**TG 16:1_20:5_22:6**

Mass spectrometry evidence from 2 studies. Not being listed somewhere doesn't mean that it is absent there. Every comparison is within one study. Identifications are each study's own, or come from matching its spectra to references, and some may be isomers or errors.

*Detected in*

• ear skin (Mus musculus): 2 studies
• brown adipose tissue (Mus musculus): 1 study
• liver (Mus musculus): 1 study
• white adipose tissue (Mus musculus): 1 study

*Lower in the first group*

• Spade vs wild type at 8 weeks [ear skin of mice at 8 weeks of age]: 2.1× (n=4)
• Spade vs wild type at 10 weeks [ear skin of mice at 10 weeks of age]: 3.4× (n=3)
• Fads2 knockout vs wild type [liver of 8-10 week old male C57BL/6J mice]: 2.3× (n=3)